Title: epdl2, Ependymin in Danio rerio [F1R8R9]

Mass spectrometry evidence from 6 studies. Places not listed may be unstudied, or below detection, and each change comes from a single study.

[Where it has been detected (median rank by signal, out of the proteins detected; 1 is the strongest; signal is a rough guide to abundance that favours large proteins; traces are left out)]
* larval trunk | no. 570 of 5700 (1 study)
* gastrointestinal tract | no. 440 of 1700 (1 study)
* gut | no. 260 of 480 (1 study)
* larva | no. 1100 of 6000 (1 study)
* liver | no. 2200 of 5200 (1 study)
* embryo | no. 4100 of 7700 (1 study)